Oryza sativa Os05g0593800 (non-specific serine/threonine protein kinase)

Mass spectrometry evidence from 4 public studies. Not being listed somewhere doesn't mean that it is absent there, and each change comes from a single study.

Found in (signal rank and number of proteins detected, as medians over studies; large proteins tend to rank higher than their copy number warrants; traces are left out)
  shoot | #2100 of 4300 (1 study)
  shoot (Oryza sativa with Rhizoctonia solani) | #2300 of 4300 (1 study)
  seedling | #2600 of 4200 (1 study)
  seed | #3500 of 6000 (1 study)
  leaf | #3900 of 7700 (2 studies, 2500 to 5400)